Mus musculus Slc6a12 (Sodium- and chloride-dependent betaine transporter)

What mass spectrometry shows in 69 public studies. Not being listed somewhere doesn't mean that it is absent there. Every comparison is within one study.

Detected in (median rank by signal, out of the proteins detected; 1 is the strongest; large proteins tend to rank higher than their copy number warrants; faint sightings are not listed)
• circle of Willis  #690 of 4000 (1 study)
• RAW264.7 cells  #1200 of 5700 (2 studies, 880 to 1600)
• quadriceps muscle  #1100 of 4000 (1 study)
• hepatocytes  #2100 of 6600 (3 studies, 1500 to 3400)
• primary hepatocytes  #1800 of 4900 (2 studies)
• liver  #1900 of 5300 (58 studies, middle half 1400 to 2700)
• IMG microglial cells  #5100 of 7700 (2 studies)

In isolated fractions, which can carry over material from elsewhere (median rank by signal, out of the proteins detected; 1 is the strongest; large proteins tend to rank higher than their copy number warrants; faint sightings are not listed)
• RAW264.7 cells, phagosomes  #700 of 2800 (1 study)
• liver, cytoplasm  #1700 of 6600 (1 study)

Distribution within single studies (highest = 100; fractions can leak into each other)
• liver 100

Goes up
• LPS (24 h) vs untreated, in wild type cells — immortalized adult-derived mouse microglial (IMG) cells — 1.8x (n=3)
• NPLC0393 vs no NPLC0393, both with CCl4 — liver of male C57BL/6 mice — 1.7x (n=3)
• high-fat diet vs normal chow diet — liver of adult male C57BL/6J mice — 1.5x (n=2)
• 4 weeks vs 1 week of age — liver of C57BL/6J mice — 2.5x (n=10)
• p62 T352A knock-in vs p62 wild type, both with hepatocyte Atg7 knockout — cytoplasmic fraction of livers from 3-month-old C57BL/6 mice — 3.4x
• long-acting glucagon analogue vs vehicle, chow diet — liver of mice — 2x (n=4)
• IgE and IL-33 vs untreated — cultured primary mouse mast cells — quantified only in IgE + IL-33 (n=4)
• IL-4 and IL-33 vs untreated — cultured primary mouse mast cells — quantified only in IL-4 + IL-33 (n=4)
• IgE, IL-4 and IL-33 vs untreated — cultured primary mouse mast cells — quantified only in IgE + IL-4 + IL-33 (n=4)
• 24 h 2D culture of primary hepatocytes vs whole liver — primary hepatocytes isolated from liver of adult male C57BL/6NTac mice and 2D-cultured vs liver of adult male C57BL/6NTac mice — 1.6x (n=8)

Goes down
• DEN-induced tumor vs saline-treated liver — mitochondria isolated from liver of adult C3H/HeJ mice — 7.9x (n=8)
• DEN-induced tumor vs nontumor tissue of DEN-treated mice — mitochondria isolated from liver of adult C3H/HeJ mice — 4.6x (n=9)
• CCl4 vs olive oil control — liver of male C57BL/6 mice — 1.7x (n=3)
• HPRT1 DsiRNA lipid nanoparticles vs no lipid nanoparticles, LDLR knockout — liver of mice — 1.8x (n=3)
• IMT vs vehicle, both on a chow diet — ultrapure mitochondria isolated from liver of adult male C57BL/6N mice on a chow diet — 1.7x (n=3)
• hepatocyte Tsc1 knockout with RagA GTP vs wild type — livers of adult female mice after 24 h fasting — 1.8x (n=4)
• advanced NASH (fibrotic) vs normal — liver of mice — 2x (n=8)
• hepatocyte-specific Atg7 knockout vs control — cytoplasmic fraction of livers from 3-month-old C57BL/6 mice — 5.7x
• hepatocyte Atg7 knockout with p62 S351A vs control — cytoplasmic fraction of livers from 3-month-old C57BL/6 mice — 2.8x

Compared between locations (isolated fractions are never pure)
• lung vs liver — Mus musculus membranes — quantified only in Liver untreated (n=3)